C4B63_20g6 (Putative D-isomer specific 2-hydroxyacid dehydrogenase-protein), Trypanosoma cruzi [A0A2V2VHB2]

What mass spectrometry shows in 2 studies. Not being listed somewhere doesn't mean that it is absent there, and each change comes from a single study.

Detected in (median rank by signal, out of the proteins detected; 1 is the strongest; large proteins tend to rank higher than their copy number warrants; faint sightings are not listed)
- cultured cells — no. 5 of 3200 (1 study)
- trypomastigotes — no. 45 of 2300 (1 study)

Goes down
- metacyclic trypomastigotes vs epimastigotes, in Trypanosoma cruzi Sylvio X10 metacyclic trypomastigotes purified from culture vs Trypanosoma cruzi Sylvio X10 epimastigotes from axenic culture: 2.2-fold (n=4)
- amastigotes vs epimastigotes, in Trypanosoma cruzi Sylvio X10 amastigotes purified from infected H9-C2 cardiomyocyte cultures vs Trypanosoma cruzi Sylvio X10 epimastigotes from axenic culture: 7.1-fold (n=4)